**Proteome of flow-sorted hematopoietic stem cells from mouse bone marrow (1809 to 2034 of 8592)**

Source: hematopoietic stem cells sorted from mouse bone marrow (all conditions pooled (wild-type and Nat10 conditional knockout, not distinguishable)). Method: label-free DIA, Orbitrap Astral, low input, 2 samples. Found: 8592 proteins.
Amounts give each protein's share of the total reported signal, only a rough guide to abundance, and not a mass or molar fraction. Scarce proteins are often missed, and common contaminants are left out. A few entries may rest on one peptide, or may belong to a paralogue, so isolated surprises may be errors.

gene	amount (ppm)	seen_in
Lig3	100	2/2
Prdx4	100	2/2
Tbl2	100	2/2
Gclm	100	2/2
Gnl1	100	2/2
Ash2l	100	2/2
Mtnd1	100	2/2
Mrto4	100	2/2
Thumpd1	100	2/2
Clptm1	100	2/2
Dpy30	100	2/2
Atp6v1f	100	2/2
P4ha1	99	2/2
Pon3	99	2/2
Gspt1	99	2/2
Kpna3	99	2/2
Timm13	99	2/2
Eps15l1	99	2/2
Atp5mg	99	2/2
Icam2	99	2/2
Cenpv	99	2/2
Txndc17	99	2/2
Dock8	99	2/2
Lig1	99	2/2
Gtf3c1	99	2/2
Uap1l1	98	2/2
Bola2	98	2/2
Rraga	98	2/2
Rab1b	98	2/2
Leo1	98	2/2
Fgg	98	2/2
Cops3	98	2/2
Cirbp	98	2/2
Rpf2	98	2/2
Exosc2	98	2/2
Arid1a	98	2/2
Engase	98	2/2
Strap	98	2/2
Adss1	98	2/2
Slc7a5	98	2/2
Stat5a	98	2/2
Zzef1	98	2/2
Hspa4l	98	2/2
Ubac2	98	2/2
Cyp2d11	97	2/2
Pttg1ip	97	2/2
Gle1	97	2/2
Cyc1	97	2/2
Parp3	97	2/2
Utp20	97	2/2
Ppp4r3a	97	2/2
Ltbp1	97	2/2
Cope	97	2/2
Map2k1	97	2/2
Nfu1	97	2/2
Mapk9	97	2/2
Rragc	97	2/2
Ei24	97	2/2
Surf6	97	2/2
Parp9	97	2/2
Bzw2	96	2/2
Lrp1	96	2/2
Ralb	96	2/2
Rgs18	96	2/2
Agps	96	2/2
Bysl	96	2/2
Bcas2	96	2/2
Plek	96	2/2
Fkbp7	96	2/2
Fam185a	96	2/2
Triqk	96	2/2
Tp53bp1	96	2/2
Tmem214	96	2/2
Lsm12	96	2/2
Rbbp5	95	2/2
Fam210a	95	2/2
Ndufb9	95	2/2
Selenof	95	2/2
Trrap	95	2/2
Col4a2	95	2/2
Hpca	95	2/2
Ppp4c	95	2/2
Tbl3	95	2/2
Gng12	95	2/2
Asl	95	2/2
Galm	95	2/2
Ap3d1	95	2/2
Akr1b7	95	2/2
Fmnl1	95	2/2
Atp6v1c1	95	2/2
Cdipt	95	2/2
Sh3glb2	94	2/2
Mlec	94	2/2
Myo1g	94	2/2
Tapt1	94	2/2
Yes1	94	2/2
Poglut3	94	2/2
Ikzf2	94	2/2
Acad8	94	2/2
Mrps17	94	2/2
Dnajc10	94	2/2
Sap30bp	93	2/2
Hk2	93	2/2
Dnajc2	93	2/2
Mrpl22	93	2/2
Ano6	93	2/2
Csnk1a1	93	2/2
Lars2	93	2/2
Mcpt3	93	2/2
Mrps28	93	2/2
Gnl3	93	2/2
Nova2	93	2/2
Synm	93	2/2
Rbm42	93	2/2
Usp10	93	2/2
Nmral1	93	2/2
Uqcr11	93	2/2
Xpc	93	2/2
Adprh	92	2/2
Kdm1a	92	2/2
Pnkp	92	2/2
Ak1	92	2/2
Aaas	92	2/2
Pola1	92	2/2
Plaa	92	2/2
H2-K1	92	2/2
Alox12	92	2/2
Ddah2	92	2/2
Cdc23	92	2/2
Chmp1a	92	2/2
Vps25	92	2/2
Sin3a	92	2/2
Cryl1	91	2/2
Ufd1	91	2/2
Fyttd1	91	2/2
Phc2	91	2/2
Gapvd1	91	2/2
Psmb9	91	2/2
Diablo	91	2/2
Max	91	2/2
Rpp30	91	2/2
Ppox	91	2/2
Gpx3	91	2/2
Bgn	91	2/2
Usp9x	91	2/2
Prkaa1	91	2/2
Rsl1d1	91	2/2
Sccpdh	90	2/2
Clns1a	90	2/2
Slk	90	2/2
Pus7	90	2/2
Tomm34	90	2/2
Ecpas	90	2/2
Ctcf	90	2/2
Tubb6	90	2/2
Myof	90	2/2
Plekho2	90	2/2
Wdr77	90	2/2
Parvg	90	2/2
Rrp12	90	2/2
Cdc37	89	2/2
Tanc2	89	2/2
Cpsf3	89	2/2
Oxsr1	89	2/2
Nr3c1	89	2/2
Prkag2	89	2/2
Clptm1l	89	2/2
Cyfip1	89	2/2
Arid2	89	2/2
Phf2	89	2/2
Dlg1	89	2/2
Ptpn7	89	2/2
Gstt2	89	2/2
Hgsnat	89	2/2
Lemd3	89	2/2
Gltp	89	2/2
Uckl1	89	2/2
P01723	89	1/2
Tubg1	89	2/2
Ints3	89	2/2
Cox20	89	2/2
Dock1	88	2/2
Nhlrc2	88	2/2
Cdk1	88	2/2
Utp18	88	2/2
Tars2	88	2/2
Wbp11	88	2/2
Adgre5	88	2/2
Flii	88	2/2
Plcl2	88	2/2
Cdk7	88	2/2
Timm22	88	2/2
Pea15	88	2/2
Thoc3	87	2/2
Nrdc	87	2/2
Ctnnbl1	87	2/2
Lyz1	87	2/2
Nckap1l	87	2/2
Nelfb	87	2/2
Wdr46	87	2/2
Dpysl3	87	2/2
Rbbp6	87	2/2
Nudt3	87	2/2
Mapkapk3	87	2/2
Suds3	87	2/2
Gsta4	87	2/2
Casp1	87	2/2
Wiz	87	2/2
Yme1l1	86	2/2
Vwa8	86	2/2
Spout1	86	2/2
Mrpl45	86	2/2
Aarsd1	86	2/2
Gpx4	86	2/2
Polr2g	86	2/2
Elp3	86	2/2
Septin1	86	2/2
Gda	86	2/2
Cfdp1	86	2/2
Ckap5	86	2/2
Pitpnb	86	2/2
Akr7a2	86	2/2
Mrpl41	86	2/2
Sar1a	86	2/2
Fbxl22	85	2/2
Tomm22	85	2/2